== Rv3399 (Putative S-adenosyl-L-methionine-dependent methyltransferase Rv3399), Mycobacterium tuberculosis ==

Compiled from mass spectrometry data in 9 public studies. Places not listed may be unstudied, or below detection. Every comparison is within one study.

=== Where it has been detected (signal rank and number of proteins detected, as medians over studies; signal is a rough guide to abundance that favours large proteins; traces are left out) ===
- cultured cells: no. 930 of 2000 (9 studies, middle half 710 to 1300)

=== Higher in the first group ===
- acid stress pH 4.5 vs pH 6.5, in cell lysate of Mycobacterium tuberculosis clinical isolate S169 cultures: 1.6× (n=3)

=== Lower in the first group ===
- DETA/NO (20 h) vs untreated, in Mycobacterium tuberculosis H37Rv cultured in Middlebrook 7H9 broth: 1.8× (n=3)